Toxoplasma gondii TGGT1_289540 Uncharacterized protein

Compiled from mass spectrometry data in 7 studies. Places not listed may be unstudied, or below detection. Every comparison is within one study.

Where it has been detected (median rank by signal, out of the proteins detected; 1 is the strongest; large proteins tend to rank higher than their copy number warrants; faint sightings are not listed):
- tachyzoites | rank 570 of 4800 (2 studies, 430 to 700)
- cultured cells | rank 620 of 2600 (1 study)

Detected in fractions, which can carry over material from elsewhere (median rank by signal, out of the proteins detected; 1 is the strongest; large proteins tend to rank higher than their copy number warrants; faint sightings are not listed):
- tachyzoites, cytoskeleton | rank 140 of 980 (1 study)
- tachyzoites, secreted proteins | rank 170 of 610 (1 study)

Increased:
- cultured human cells | Toxoplasma gondii infection vs uninfected | quantified only in infected (n=6)
- Toxoplasma gondii tachyzoites (RH dKU80 background) complemented with TgPRO, grown in human fibroblasts and isolated | 1% oxygen vs 21% oxygen, in parasites with RNA-binding-deficient TgPRO mutant | 1.3x (n=3)